# BAK1 (BCL2 antagonist/killer 1), Canis lupus

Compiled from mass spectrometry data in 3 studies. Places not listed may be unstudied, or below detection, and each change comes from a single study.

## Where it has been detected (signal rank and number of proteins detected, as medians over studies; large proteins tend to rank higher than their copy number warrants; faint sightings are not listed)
mammary tumor [rank 980 of 2000 (1 study)]
endothelial colony-forming cells [rank 2600 of 7200 (1 study)]

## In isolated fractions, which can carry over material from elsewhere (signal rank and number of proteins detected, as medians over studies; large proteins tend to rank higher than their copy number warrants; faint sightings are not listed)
jejunum, mucus [rank 950 of 3500 (1 study)]